## E3 ubiquitin-protein ligase TRIM56 (Trim56) in Mus musculus

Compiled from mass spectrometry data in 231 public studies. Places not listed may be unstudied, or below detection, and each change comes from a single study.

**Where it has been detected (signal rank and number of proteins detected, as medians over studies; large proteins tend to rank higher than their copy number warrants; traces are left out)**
  cancer-associated fibroblasts [rank 470 of 5500 (1 study)]
  Hepa 1-6 cells [rank 880 of 7800 (1 study)]
  marginal zone B cells [rank 1100 of 4900 (1 study)]
  splenic marginal zone B cells [rank 1100 of 4900 (1 study)]
  subcutaneous adipose tissue [rank 1600 of 8700 (1 study)]
  reticulocytes [rank 810 of 2000 (1 study)]
  γδT17 cells [rank 1500 of 6100 (1 study)]
  neocortex [rank 1500 of 5100 (1 study)]
  iKras PDAC cells [rank 1600 of 5100 (1 study)]
  fetal liver HSPCs [rank 1300 of 3300 (1 study)]
  colon epithelium (Mus musculus with Citrobacter rodentium) [rank 2000 of 6300 (1 study)]
  blood myeloid cells [rank 1900 of 6000 (1 study)]
  activated CD4+ T cells [rank 1700 of 4600 (2 studies, 1500 to 1900)]
  colon epithelial cells [rank 2200 of 7300 (2 studies, 1900 to 2400)]
  lymph node T cells [rank 2100 of 7000 (1 study)]
  naive CD4+ T cells [rank 1600 of 4200 (2 studies, 1600 to 1700)]
  ML-1 cells [rank 2200 of 7000 (1 study)]
  lung fibroblasts [rank 2200 of 7100 (1 study)]
  MH22a cells [rank 2100 of 6300 (1 study)]
  visceral adipose tissue [rank 2100 of 6400 (2 studies, 1600 to 2700)]
  E0771 cells [rank 2100 of 6000 (1 study)]
  podocytes [rank 2100 of 5500 (2 studies, 2000 to 2200)]
  intestine [rank 2500 of 7800 (2 studies, 800 to 4200)]
  MIN6 cells [rank 2600 of 8300 (1 study)]
  B16-F10 cells [rank 2500 of 7400 (1 study)]
  glomeruli [rank 2800 of 9700 (1 study)]
  kidney glomerulus [rank 2700 of 8800 (1 study)]
  pancreas [rank 2500 of 7400 (2 studies, 2400 to 2600)]
  induced regulatory T cells [rank 1900 of 3800 (1 study)]
  brown adipose tissue [rank 2400 of 6100 (3 studies, 1700 to 4200)]
  intestinal epithelial cells [rank 2600 of 7300 (1 study)]
  liver sinusoidal endothelial cells [rank 2500 of 6500 (1 study)]
  epididymal white adipose tissue [rank 2500 of 6200 (3 studies, 2000 to 4700)]
  lung adenocarcinoma cells [rank 2400 of 5500 (1 study)]
  embryonic fibroblasts [rank 2600 of 6700 (15 studies, middle half 2100 to 3200)]
  embryo head [rank 2800 of 7400 (1 study)]
  kidney medullary cells [rank 2100 of 4200 (1 study)]
  mesangial cells [rank 1900 of 3500 (1 study)]
  fibroblasts [rank 2600 of 6400 (2 studies, 2500 to 2800)]
  colon (Mus musculus with Citrobacter rodentium) [rank 2400 of 4700 (1 study)]
  LM3 cells [rank 2600 of 5800 (1 study)]
  glomerulus [rank 2700 of 6100 (3 studies, 1700 to 3500)]
  small cell lung cancer cells [rank 2600 of 5700 (1 study)]
  activated B cells [rank 3100 of 7800 (2 studies, 2900 to 3200)]
  mammary tumor cells [rank 1800 of 2700 (1 study)]
  blood progenitor cells [rank 3200 of 8300 (1 study)]
  colon [rank 3200 of 8200 (4 studies, 360 to 3600)]
  B16 cells [rank 2700 of 5600 (1 study)]
  mast cells [rank 2900 of 6600 (1 study)]
  MutuDC cells [rank 2900 of 6400 (1 study)]
  thymus [rank 3200 of 7800 (3 studies, 1500 to 3700)]
  glomerular endothelial cells [rank 2300 of 4000 (1 study)]
  liver endothelial cells [rank 2300 of 4100 (1 study)]
  cytotoxic T cells [rank 3000 of 6800 (3 studies, 3000 to 3200)]
  B cells [rank 3000 of 6800 (2 studies, 2300 to 3800)]
  pancreatic islets [rank 3100 of 7200 (4 studies, 2300 to 3700)]
  spleen [rank 3300 of 8100 (7 studies, 630 to 4900)]
  bone marrow-derived macrophages [rank 3000 of 6300 (5 studies, 2400 to 4000)]
  Th17 cells [rank 2900 of 6000 (1 study)]
  intestinal crypts [rank 2400 of 3800 (2 studies, 2200 to 2500)]
  immortalized bone marrow-derived macrophages [rank 2700 of 4900 (2 studies, 1800 to 3600)]
  granulosa cells [rank 2200 of 3200 (1 study)]
  small intestine [rank 3000 of 6000 (2 studies, 2800 to 3200)]
  mIMCD-3 cells [rank 2800 of 5100 (2 studies, 2100 to 3500)]
  RAW264.7 cells [rank 2900 of 5300 (3 studies, 2500 to 3100)]
  muscle stem cells [rank 3300 of 6900 (1 study)]
  primary myoblasts [rank 3100 of 6000 (1 study)]
  NIH-3T3 cells [rank 3300 of 6800 (3 studies, 2800 to 3800)]
  cecum [rank 2600 of 4200 (1 study)]
  CD8+ T cells [rank 3300 of 6800 (9 studies, middle half 2800 to 4100)]
  bone marrow [rank 3500 of 7600 (2 studies, 3100 to 4000)]
  Th2 cells [rank 3400 of 7200 (2 studies, 3200 to 3700)]
  CD4+ T cells [rank 3400 of 7100 (6 studies, 3000 to 4100)]
  MEF cells [rank 2900 of 5100 (1 study)]
  ovary [rank 3400 of 6900 (2 studies, 2700 to 4100)]
  large intestine [rank 3500 of 7300 (1 study)]
  liver [rank 3300 of 6400 (29 studies, middle half 2900 to 4000)]
  NCU10K cells [rank 2500 of 3600 (1 study)]
  C2C12 cells [rank 3200 of 6100 (2 studies, 3200 to 3300)]
  stomach [rank 3700 of 7700 (3 studies, 1100 to 4100)]
  gonadal white adipocytes [rank 3700 of 7600 (1 study)]
  lung [rank 3500 of 6800 (10 studies, middle half 3100 to 3900)]
  Ba/F3 cells [rank 3200 of 5700 (1 study)]
  Pfa1 cells [rank 2700 of 4100 (1 study)]
  hepatocytes [rank 3600 of 7100 (2 studies, 3000 to 4200)]
  bEnd.3 cells [rank 3100 of 5300 (2 studies, 3000 to 3200)]
  dorsal root ganglion [rank 4000 of 8800 (2 studies, 4000 to 4100)]
  IMG microglial cells [rank 3800 of 7700 (2 studies, 3100 to 4500)]
  nucleus pulposus [rank 2800 of 4300 (1 study)]
  hepatoma cells [rank 4000 of 8600 (1 study)]
  kidney [rank 3300 of 6000 (13 studies, middle half 3200 to 3800)]
  jejunum [rank 3800 of 7600 (2 studies, 3500 to 4100)]
  T cells [rank 3600 of 6800 (2 studies, 2900 to 4300)]
  calvarial osteoblasts [rank 3100 of 4800 (1 study)]
  cultured microglia [rank 3700 of 7000 (1 study)]
  LLC cells [rank 3300 of 5500 (1 study)]
  spleen B cells [rank 3500 of 5900 (2 studies, 3400 to 3600)]
  natural killer cells [rank 3100 of 4600 (1 study)]
  gonadal adipose tissue [rank 3700 of 6400 (1 study)]
  tenocytes [rank 3600 of 6200 (1 study)]
  brain endothelial cells [rank 3700 of 6400 (2 studies, 2300 to 5000)]
  brain [rank 4100 of 7800 (3 studies, 920 to 4800)]
  cortical astrocytes [rank 3700 of 6500 (1 study)]
  microglia [rank 3900 of 7000 (5 studies, 3600 to 4700)]
  primary hepatocytes [rank 3300 of 4900 (2 studies, 3200 to 3400)]
  anterior presomitic mesoderm [rank 4100 of 7500 (1 study)]
  paw skin [rank 3900 of 6900 (2 studies, 3700 to 4200)]
  BMA3.1A7 cells [rank 3500 of 5500 (1 study)]
  posterior presomitic mesoderm [rank 4100 of 7400 (1 study)]
  AML cells [rank 3600 of 5600 (1 study)]
  intestinal organoids [rank 3500 of 5300 (2 studies, 2800 to 4200)]
  spinal cord macrophages [rank 4400 of 8400 (1 study)]
  NSC-34 cells [rank 3900 of 6300 (1 study)]
  thoracic aorta [rank 4400 of 7900 (1 study)]
  kidney tubules [rank 3800 of 6100 (2 studies, 3700 to 4000)]
  sciatic nerve [rank 4200 of 7000 (3 studies, 3600 to 4900)]
  distal colon [rank 3900 of 6000 (1 study)]
  J774A.1 cells [rank 3900 of 5900 (1 study)]
  splenic red pulp macrophages [rank 4000 of 6400 (1 study)]
  somites [rank 4400 of 7500 (1 study)]
  preosteoclasts [rank 3800 of 5600 (1 study)]
  N9 microglia [rank 4200 of 6300 (1 study)]
  peritoneal macrophages [rank 4300 of 6800 (1 study)]
  ileum [rank 4100 of 6100 (1 study)]
  subcutaneous white adipose tissue [rank 4500 of 7100 (2 studies, 3800 to 5200)]
  forebrain [rank 4700 of 7600 (1 study)]
  BV-2 cells [rank 4900 of 8100 (1 study)]
  pancreatic cancer cells [rank 4600 of 7100 (1 study)]
  spinal cord stem cell cultures [rank 4900 of 7700 (1 study)]
  Neuro-2a cells [rank 4700 of 7200 (2 studies, 4600 to 4800)]
  spinal cord [rank 4600 of 6900 (1 study)]
  bone marrow inflammatory monocytes [rank 4600 of 6700 (1 study)]
  cerebral cortex [rank 5400 of 8600 (1 study)]
  testis [rank 5000 of 7200 (1 study)]
  mammary xenograft tumor (Homo sapiens with Mus musculus) [rank 5400 of 8300 (1 study)]

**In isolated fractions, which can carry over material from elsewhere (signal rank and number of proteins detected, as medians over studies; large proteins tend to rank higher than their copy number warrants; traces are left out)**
  reprogrammed hepatocytes, culture medium [rank 360 of 1700 (1 study)]
  iKras PDAC cells, RNA-bound proteins (OOPS interface) [rank 600 of 2600 (1 study)]
  J774 macrophages, light membranes [rank 870 of 3100 (1 study)]
  embryonic stem cells, chromatin [rank 1700 of 7900 (1 study)]

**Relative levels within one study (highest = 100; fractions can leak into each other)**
  fractions of neural stem cells: cytosol 100, whole 58, nucleus 39

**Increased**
  B cells purified from lymph nodes of adult C57BL/6 mice; anti-IgM + anti-CD40 (40 h) vs naive: 1.6-fold (n=3)
  B cells purified from lymph nodes of adult C57BL/6 mice; anti-IgM + anti-CD40 + IL-4 (40 h) vs naive: 1.6-fold (n=3)
  NP-40 soluble fraction of left ventricles of 14-17 week old mice; Rbm20 P635L knock-in vs wild type: 1.4-fold (n=6)
  NP-40 soluble fraction of left ventricles of 14-17 week old mice; Rbm20 R636Q knock-in vs wild type: 1.4-fold (n=6)
  mini-gut organoids grown from mouse Lgr5+ intestinal stem cells in Matrigel; differentiated enterocyte-like state (Wnt inhibition with IWP-2) vs crypt-like state (Wnt stimulation with CHIR99021): 1.7-fold (n=3)
  mini-gut organoids grown in Matrigel from mouse Lgr5+ intestinal stem cells; differentiated (Wnt inhibition, IWP-2) vs crypt-like (Wnt stimulation, CHIR99021): 1.7-fold (n=3)
  mouse macrophages in culture; Neisseria OMVs (50 µg/mL, 24 h) vs PBS: 1.9-fold (n=3)
  macrophages differentiated in culture from mouse Hoxb8 progenitors with M-CSF; LPS (100 ng/ml, 24 h) vs untrained: 1.6-fold (n=4)
  macrophages differentiated in culture from mouse Hoxb8 progenitors with M-CSF; poly(I:C) (10 µg/ml, 24 h) vs untrained: 1.6-fold (n=4)
  primary hepatocytes isolated from liver of adult male C57BL/6NTac mice and 2D-cultured vs liver of adult male C57BL/6NTac mice; 24 h 2D culture of primary hepatocytes vs whole liver: quantified only in Cultured 24 h (n=8)
  right ventricle of mice; Pkp2 conditional knockout vs control: 1.4-fold (n=5)

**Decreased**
  primary B cells from mouse lymph nodes, activated in culture; rapamycin vs no rapamycin, both with anti-IgM + anti-CD40 + IL-4: 2.9-fold (n=3)
  EpCAM+ colonic epithelial cells sorted from distal colon of C57BL/6 mice; CRM12 C. rodentium-attached cells (6 dpi) vs uninfected: 1.3-fold (n=3)
  mouse embryonic fibroblasts and early iPSC colonies during reprogramming with Yamanaka factors; day 3 vs day 0 of reprogramming, wild-type: 1.9-fold (n=3)
  mouse embryonic fibroblasts and early iPSC colonies during reprogramming with Yamanaka factors; day 3 vs day 0 of reprogramming, CYLD-deficient: 1.6-fold (n=3)
  mouse NIH-3T3 fibroblasts; valinomycin vs vehicle: quantified only in DMSO control (n=3)

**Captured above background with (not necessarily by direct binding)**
  anti-FLAG pull-downs from mouse C2C12 myotubes expressing FLAG-C18ORF25 vs anti-FLAG pull-downs from mouse C2C12 myotubes expressing FLAG-GFP; FLAG-C18ORF25 pull-down vs FLAG-GFP alone, basal state: 11-fold (n=4)
  co-immunoprecipitations from mouse N2A cells expressing HA-tagged human SFPQ variants or empty vector; wild-type SFPQ pull-down vs empty vector: 2.2-fold (n=4)
  co-immunoprecipitations from mouse N2A cells expressing HA-tagged human SFPQ variants or empty vector; altSFPQ pull-down vs empty vector: 2.4-fold (n=4)
  co-immunoprecipitations from mouse N2A cells expressing HA-tagged human SFPQ variants or empty vector; NLS-truncated SFPQ pull-down vs empty vector: 2.2-fold (n=4)
  streptavidin pull-downs with biotinylated RNA oligonucleotides from lysate of mouse NSC-34 cells; Biotin-pd7SK pull-down vs scrambled Biotin-scr control: 7.9-fold (n=3)
  nucleic acid affinity pull-downs from lysates of mouse RAW 264.7 macrophages; RNA:ISD hybrid vs single-stranded ISD DNA: quantified only in RNA:DNA hybrid (n=4)

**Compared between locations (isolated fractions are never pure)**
  Mus musculus; isolated brain endothelial cells vs full brain tissue: 11-fold higher (n=4)
  Mus musculus; dorsal spinal cord vs dorsal root ganglia: 2.6-fold lower (n=6)
  Mus musculus; kidney vs brain: 1.4-fold higher (n=2)
  Mus musculus; liver vs brain: 1.5-fold higher (n=2)
  mouse neural stem cells; nucleus vs cytosol: 2.6-fold lower (n=4)
  Mus musculus; thymus vs spleen: quantified only in thymus (n=3)

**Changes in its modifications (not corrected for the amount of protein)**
  S376 phosphorylation (Q80VI1): mouse Ba/F3 pro-B cells expressing JAK2; EPO vs untreated, wild-type JAK2: 2.4-fold higher (n=4)
  S376 phosphorylation (Q80VI1): mouse Ba/F3 pro-B cells expressing JAK2; ruxolitinib and EPO vs EPO alone, wild-type JAK2: 3.3-fold lower (n=4)
  S376 phosphorylation (Q80VI1): mouse embryonic stem cells (E14TG2a) differentiated towards epiblast-like cells; 72 h of epiblast-like cell induction vs untreated: 2.5-fold higher (n=4)
  S376 phosphorylation (Q80VI1): quiescent primary lung fibroblasts from mice, grown to confluence in culture; 450 mOsm/l medium vs 350 mOsm/l control, both at 37 °C: 2.1-fold lower (n=2)
  S448 phosphorylation (Q80VI1): mouse 3T3-L1 adipocytes differentiated in culture; insulin (100 nM, 10 min) vs no insulin, in control cells: 3.6-fold lower (n=6)
  S448 phosphorylation (Q80VI1): mouse 3T3-L1 adipocytes differentiated in culture; insulin (100 nM, 10 min) vs no insulin, in MPQ-treated cells: 3.6-fold lower (n=4)
  S448 phosphorylation (Q80VI1): mouse 3T3-L1 adipocytes differentiated in culture; dexamethasone vs untreated, both unstimulated: 1.8-fold lower (n=4)
  S448 phosphorylation (Q80VI1): mouse Ba/F3 pro-B cells expressing JAK2; ruxolitinib and EPO vs EPO alone, wild-type JAK2: 2.3-fold higher (n=4)
  S450 phosphorylation (Q80VI1): 3T3-L1 adipocytes differentiated in culture from fibroblasts; insulin stimulation vs no insulin, both untreated: 2.1-fold lower (n=4)
  S450 phosphorylation (Q80VI1): mouse 3T3-L1 adipocytes differentiated in culture; LY2090314 (100 nM, 20 min) vs DMSO: quantified only in DMSO control (n=4)
  S450 phosphorylation (Q80VI1): mouse 3T3-L1 adipocytes differentiated in culture; insulin (100 nM, 10 min) vs no insulin, in control cells: 2.9-fold lower (n=6)
  S450 phosphorylation (Q80VI1): mouse 3T3-L1 adipocytes differentiated in culture; insulin (100 nM, 10 min) vs no insulin, in dexamethasone-treated cells: 1.6-fold lower (n=4)
  S450 phosphorylation (Q80VI1): mouse 3T3-L1 adipocytes differentiated in culture; insulin (100 nM, 10 min) vs no insulin, in MPQ-treated cells: 2.5-fold lower (n=4)
  S450 phosphorylation (Q80VI1): mouse Ba/F3 pro-B cells expressing JAK2; ruxolitinib and EPO vs EPO alone, wild-type JAK2: 1.9-fold higher (n=4)
  S454 phosphorylation (Q80VI1): mouse 3T3-L1 adipocytes differentiated in culture; dexamethasone vs untreated, both insulin-stimulated: 2-fold lower (n=4)
  S454 phosphorylation (Q80VI1): mouse 3T3-L1 adipocytes differentiated in culture; dexamethasone vs untreated, both unstimulated: 1.9-fold lower (n=4)
  S454 phosphorylation (Q80VI1): mouse Ba/F3 pro-B cells expressing JAK2; ruxolitinib and EPO vs EPO alone, wild-type JAK2: 1.8-fold higher (n=4)
  S454 phosphorylation (Q80VI1): quiescent primary lung fibroblasts from mice, grown to confluence in culture; 32 °C vs 37 °C, both in 350 mOsm/l medium: 1.4-fold higher (n=2)
  S7 phosphorylation (Q80VI1): mouse mammary tumour cells with a conditional p38a (Mapk14) allele, SILAC-labelled cultures, phosphopeptide-enriched; p38a deletion (4-hydroxytamoxifen) vs ethanol vehicle: 2.2-fold higher (n=7)
  T413 phosphorylation (Q80VI1): quiescent primary lung fibroblasts from mice, grown to confluence in culture; 32 °C vs 37 °C, both in 350 mOsm/l medium: 1.3-fold lower (n=2)